OPG108 (Envelope protein OPG108) in Vaccinia virus [P07240]

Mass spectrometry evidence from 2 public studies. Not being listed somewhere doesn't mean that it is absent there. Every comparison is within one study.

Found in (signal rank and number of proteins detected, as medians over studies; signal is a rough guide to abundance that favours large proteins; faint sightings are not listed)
- HFFF-TERT fibroblasts (Homo sapiens with Vaccinia virus); #120 of 7200 (1 study)

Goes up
- human HFFF-TERT fibroblasts | vaccinia virus 4 h vs 18 h mock | 1.4× (n=3)
- human HFFF-TERT fibroblasts | vaccinia virus 6 h vs 18 h mock | 2.7× (n=3)
- human HFFF-TERT fibroblasts | vaccinia virus 8 h vs 18 h mock | 8.4× (n=3)
- human HFFF-TERT fibroblasts | vaccinia virus 12 h vs 18 h mock | 24× (n=3); this study has 2 more such comparisons
- human PANC-1 pancreatic carcinoma cells | vvDD-IL15 vaccinia virus infection vs mock | 6.6× (n=4)
- human PANC-1 pancreatic carcinoma cells | vvDD-IL2 vaccinia virus infection vs mock | 5.4× (n=4)

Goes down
- human HFFF-TERT fibroblasts | MG132 (from 2 h after infection) vs no MG132, in vaccinia virus infection at 12 h | 3.8× (n=3)

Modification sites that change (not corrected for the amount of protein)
- S19 phosphorylation (P07240): human PANC-1 pancreatic carcinoma cells | vvDD-IL2 vaccinia virus infection vs mock | 2.3× higher (n=4)
- S258 phosphorylation (P07240): human PANC-1 pancreatic carcinoma cells | vvDD-IL2 vaccinia virus infection vs mock | 6.5× higher (n=4)